## Uncharacterized protein (LOC100777293) in Glycine max

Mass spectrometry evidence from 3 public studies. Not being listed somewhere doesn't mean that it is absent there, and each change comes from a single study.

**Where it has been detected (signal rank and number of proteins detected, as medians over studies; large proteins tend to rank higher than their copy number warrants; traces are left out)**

leaf [#3100 of 7200 (1 study)]
root [#3000 of 5500 (1 study)]
alternative protein food [#2900 of 4300 (1 study)]